**ZNF771 Zinc finger protein 771 in Homo sapiens**

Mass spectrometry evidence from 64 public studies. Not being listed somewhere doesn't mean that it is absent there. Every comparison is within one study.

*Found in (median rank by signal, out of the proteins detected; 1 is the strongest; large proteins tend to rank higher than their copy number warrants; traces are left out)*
- 2-cell embryo — no. 1000 of 6100 (1 study)
- blastocyst — no. 1700 of 5800 (1 study)
- OV231 cells — no. 2800 of 7200 (1 study)
- Flp-In T-REx 293 cells — no. 3200 of 8300 (1 study)
- germinal vesicle oocytes — no. 2900 of 6000 (1 study)
- BLM cells — no. 4000 of 7700 (1 study)
- NCI-H2030 cells — no. 4100 of 7900 (1 study)
- cancer cell lines — no. 4100 of 7300 (1 study)
- HEK293T cells — no. 4100 of 7100 (4 studies, 3700 to 7000)
- T-REx-293 cells — no. 4700 of 8900 (1 study)
- K562 cells — no. 4400 of 7500 (1 study)
- LPS141 cells — no. 4700 of 8200 (1 study)
- SK-MEL-2 cells — no. 4700 of 8000 (1 study)
- HEK293 cells — no. 4500 of 7300 (15 studies, middle half 3900 to 4700)
- A2780 cells — no. 4800 of 7600 (2 studies, 4800 to 4900)
- OV81.2 cells — no. 4800 of 7200 (1 study)
- MD55A3 cells — no. 5000 of 7700 (1 study)
- HCT116 cells — no. 5900 of 11000 (1 study)
- Huh7 cells — no. 6000 of 11000 (1 study)
- hESC-derived organoids — no. 4900 of 7200 (1 study)
- U2OS cells — no. 5000 of 7400 (1 study)
- Merkel cell carcinoma xenograft tumor (Homo sapiens with Mus musculus) — no. 6000 of 11000 (1 study)
- 293T cells (Homo sapiens with Severe acute respiratory syndrome coronavirus 2) — no. 5100 of 7600 (1 study)
- induced pluripotent stem cells — no. 5500 of 8700 (2 studies, 5100 to 5800)
- SK-MEL-28 cells — no. 6200 of 11000 (1 study)
- 293T cells — no. 5200 of 7600 (1 study)
- A549 cells (Homo sapiens with Influenza A virus) — no. 5600 of 8600 (1 study)
- MAST109 cells — no. 5900 of 8700 (1 study)
- D283 Med cells — no. 6500 of 9600 (1 study)
- LS180 cells — no. 7100 of 11000 (1 study)
- MDA-MB-468 cells — no. 7200 of 11000 (1 study)

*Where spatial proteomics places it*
- nucleus — NCI-H1568 cells, NCI-H1975 cells, NCI-H2009 cells, NCI-H727 cells, Flp-In 293 cells, HEK293 cells, iNeurons
- high-density nucleosol, including ribosome — HCC827 cells, MCF7 cells, NCI-H322 cells, U251 cells

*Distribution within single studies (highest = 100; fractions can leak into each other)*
- soft tissue cancer cell lines 100, bone cancer cell lines 73, ovary cancer cell lines 63, central nervous system cancer cell lines 49, down to pleura cancer cell lines 23
- CAL-51 cells 100, MDA-MB-157 cells 70, BT-20 cells 51, HCC1143 cells 51, down to SUM149PT cells 28
- COG-LL-319h cells 100, COG-LL-394h cells 98, LC4-1 cells 89, MHH-CALL-3 cells 86, down to BE-13 cells 23

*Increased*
- day 25 vs day 0 of differentiation [human cerebral organoids derived from stem cells]: 2.1× (n=4)
- Torin plus CK2 inhibitor vs Torin alone [cultured human cells (FamC set)]: 1.4× (n=4)
- Torin plus ATR inhibitor vs Torin alone [cultured human cells (FamC set)]: 1.4× (n=4)
- cysteine vs untreated [human cultured cells]: 1.8× (n=3)
- NDUFB10 knockout vs wild type [human HEK293T cells]: 1.5× (n=3)
- cysteine-free medium vs complete medium (24 h) [human HEK293T cells]: 2.3× (n=4)
- 10 mM FAC vs untreated [human Huh7 hepatoma cells]: 2× (n=4)
- iPSC 201B7 vs parental dermal fibroblasts [human induced pluripotent stem cells 201B7 vs human dermal fibroblasts HDF1388 in culture]: quantified only in iPSC (n=3)
- day 4 of differentiation vs day 0 iPSCs [human Ff-I01 iPSCs differentiated into hepatocyte-like cells in 2D culture]: 1.7× (n=2)
- large cell neuroendocrine carcinoma vs adenocarcinoma [early-stage non-small cell lung cancer tumours]: 1.3× (n=10)
- DOT1L inhibitor plus EZH2 inhibitor vs DMSO [human SU-DHL-6 diffuse large B cell lymphoma cells]: 2× (n=4)

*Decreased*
- YRDC knockdown vs control knockdown, both in high threonine medium [human GSC456 glioblastoma stem cells]: 1.4× (n=4)
- NDUFA8 knockout vs wild type [human HEK293T cells]: 1.7× (n=3)
- MG132 vs DMSO in complete medium [human HEK293T cells]: 1.9× (n=4)
- MLN4924 vs DMSO in complete medium [human HEK293T cells]: 2.3× (n=4)
- MG132 vs DMSO in cysteine-free medium [human HEK293T cells]: 1.8× (n=4)
- MLN4924 vs DMSO in cysteine-free medium [human HEK293T cells]: 1.7× (n=4)
- induced hepatocytes vs iPSCs, both control [induced hepatocytes differentiated from human iPSCs in culture vs human induced pluripotent stem cells]: 2.2× (n=5)
- day 17 of differentiation vs day 0 [human induced pluripotent stem cells differentiated into keratinocytes in culture]: 1.6× (n=5)
- day 17 of differentiation vs day 0 iPSCs [human Ff-I01 iPSCs differentiated into hepatocyte-like cells in 2D culture]: 2.3× (n=2)
- day 21 of differentiation vs day 0 iPSCs [human Ff-I01 iPSCs differentiated into hepatocyte-like cells in 2D culture]: 2.8× (n=3)
- wheldone (1 µM, 24 h) vs DMSO [human OV231 ovarian cancer cells]: 2.6× (n=3)
- hypoxia vs normoxia, both at pH 7.4 [human SW1222 colorectal cancer cells]: 2.5× (n=3)
- hypoxia vs normoxia, both at pH 6.4 [human SW1222 colorectal cancer cells]: 2.2× (n=3)
- 2% DMSO vs N2B27 medium without DMSO [human naive pluripotent stem cells differentiated in 2D culture toward trophectoderm]: 1.6×

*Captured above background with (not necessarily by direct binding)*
- wild-type HA-N-MYC pull-down vs control pull-down [anti-HA pull-downs from human HEK293 cells]: 6× (n=2)
- P44L HA-N-MYC pull-down vs control pull-down [anti-HA pull-downs from human HEK293 cells]: 4.7× (n=2)
- FLAG-SCRIB pull-down vs control pull-down [anti-FLAG pull-downs from human HEK293T cells]: 210× (n=9)
- CEP70 CC1-2 fragment pull-down vs RAF1 control pull-down [anti-FLAG pull-downs from human HEK293T cells transfected with N-terminal Strep-Flag-tagged constructs]: quantified only in CEP70 CC1-2 (n=6)
- Flag-YTHDC1 pull-down vs empty vector pull-down [anti-FLAG pull-downs from human HEK293T cells]: 5.2× (n=3)
- GFP-LEO1 pull-down vs blocked beads, UV-irradiated cells [GFP-Trap pull-downs from human RPE1-hTERT cells expressing GFP-LEO1]: quantified only in LEO1 UV (n=4)

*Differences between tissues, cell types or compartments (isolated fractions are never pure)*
- cultured fibroblasts vs cultured keratinocytes [Homo sapiens]: 6.7× lower (n=5)

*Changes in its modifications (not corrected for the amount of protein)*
- T226 phosphorylation (Q7L3S4): vvDD-IL2 vaccinia virus infection vs mock [human PANC-1 pancreatic carcinoma cells]: 1.5× lower (n=4)